PP_2232 – XRE family transcriptional regulator in Pseudomonas putida

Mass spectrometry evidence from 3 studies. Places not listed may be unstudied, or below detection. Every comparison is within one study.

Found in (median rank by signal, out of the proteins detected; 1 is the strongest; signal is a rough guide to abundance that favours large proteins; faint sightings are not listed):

cultured cells	no. 1600 of 2600 (1 study)

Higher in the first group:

p-coumarate added to D-alanine and L-malate vs D-alanine and L-malate alone, in engineered Pseudomonas putida KT2440 strain grown in M9 minimal medium: quantified only in pCA + ala + mal (n=3)
CRISPRi PP_0368+PP_0437 vs control strain, in Pseudomonas putida KT2440 CRISPRi strains engineered for isoprenol production: 2.9x (n=3)
CRISPRi PP_0368+PP_0751+PP_0812 vs control strain, in Pseudomonas putida KT2440 CRISPRi strains engineered for isoprenol production: 2.6x (n=3)

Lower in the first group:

CRISPRi PP_0368+PP_0528+PP_0812 vs control strain, in Pseudomonas putida KT2440 CRISPRi strains engineered for isoprenol production: quantified only in control (n=3)
CRISPRi PP_0751+PP_4191 vs control strain, in Pseudomonas putida KT2440 CRISPRi strains engineered for isoprenol production: quantified only in control (n=3)
CRISPRi PP_0812+PP_0813 vs control strain, in Pseudomonas putida KT2440 CRISPRi strains engineered for isoprenol production: quantified only in control (n=3)